TG 18:0_18:1_18:3

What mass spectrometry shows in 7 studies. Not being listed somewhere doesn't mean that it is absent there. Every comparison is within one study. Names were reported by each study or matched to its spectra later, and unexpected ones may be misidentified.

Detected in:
* skeletal muscle (Danio rerio) [1 study]
* jejunum lumen (Homo sapiens) [1 study]
* bone (Homo sapiens) [1 study]
* U2OS cells (Homo sapiens) [1 study]
* white adipose tissue (Homo sapiens) [1 study]
* mPDAC1 cells (Mus musculus) [1 study]
* pancreatic cancer cells (Mus musculus) [1 study]
* liver (Mus musculus) [1 study]
* brain (Mus musculus) [1 study]

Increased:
* mouse pancreatic ductal adenocarcinoma mPDAC1 cells cultured in RPMI | alpha-eleostearic acid (50 uM, 24 h) vs vehicle, in RPMI | 3.5-fold (n=3)
* mouse pancreatic ductal adenocarcinoma mPDAC1 cells cultured in tumor interstitial fluid medium (TIFM) | alpha-eleostearic acid (50 uM, 24 h) vs vehicle, in TIFM | 5.3-fold (n=3)
* mouse pancreatic ductal adenocarcinoma mPDAC1 cells cultured in TIFM supplemented with arginine (1.149 mM) | alpha-eleostearic acid (50 uM, 24 h) vs vehicle, in TIFM plus arginine | 3.9-fold (n=3)
* mouse mPDAC1 pancreatic cancer cells cultured in TIFM (tumor interstitial fluid medium) | tung oil-BSA vs fatty acid-free BSA, cells in TIFM | 2-fold (n=3)
* human U2OS osteosarcoma cells expressing Dmr-PERK | dimerizer (8 h) vs untreated | 2.2-fold (n=3)
* human U2OS osteosarcoma cells expressing Dmr-PERK | dimerizer (24 h) vs untreated | 4.4-fold (n=3)

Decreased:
* KrasG12D; Trp53-null mouse pancreatic ductal adenocarcinoma cells (mPDAC1) cultured in RPMI-1640 | lipid-depleted vs lipid-replete serum, in RPMI | 3.2-fold (n=3)
* KrasG12D; Trp53-null mouse pancreatic ductal adenocarcinoma cells (mPDAC1) cultured in TIFM | lipid-depleted vs lipid-replete serum, in TIFM | 4.5-fold (n=3)
* KrasG12D; Trp53-null mouse pancreatic ductal adenocarcinoma cells (mPDAC1) cultured in TIFM supplemented with 1.149 mM arginine | lipid-depleted vs lipid-replete serum, in TIFM + arginine | 2.3-fold (n=3)